## C-type lectin domain-containing protein (clec-196), Caenorhabditis elegans [Q9XVT9]

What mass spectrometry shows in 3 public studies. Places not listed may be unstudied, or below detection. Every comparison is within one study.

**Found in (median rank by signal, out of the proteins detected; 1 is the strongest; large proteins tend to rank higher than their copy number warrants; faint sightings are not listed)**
* embryo — no. 1300 of 1900 (1 study)

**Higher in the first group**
* insoluble protein aggregates from Caenorhabditis elegans | day 6 vs day 0, wild type | quantified only in wt D6 (n=3)
* whole adult C. elegans worms | day 15 vs day 1 of adulthood, wild type | 2.7-fold (n=4)